## 4-Hydroxy-6-methyl-2-pyrone

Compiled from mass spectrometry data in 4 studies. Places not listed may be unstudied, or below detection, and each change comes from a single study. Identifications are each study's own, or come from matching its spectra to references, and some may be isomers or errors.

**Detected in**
intestinal lumen (Homo sapiens)  1 study
stool (Homo sapiens)  1 study
urine (Homo sapiens)  1 study
hippocampus (Mus musculus)  1 study
hypothalamus (Mus musculus)  1 study
medulla (Mus musculus)  1 study
midbrain (Mus musculus)  1 study
olfactory bulb (Mus musculus)  1 study
pons (Mus musculus)  1 study
thalamus (Mus musculus)  1 study
basal ganglia (Mus musculus)  1 study
cecal contents (Mus musculus)  1 study
cecal contents (Mus musculus with Eggerthella lenta)  1 study
large intestine contents (Mus musculus)  1 study
large intestine contents (Mus musculus with Eggerthella lenta)  1 study
small intestine contents (Mus musculus)  1 study
small intestine contents (Mus musculus with Eggerthella lenta)  1 study

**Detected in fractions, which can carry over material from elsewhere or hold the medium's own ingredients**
cultured cells, culture medium (Eggerthella lenta)  1 study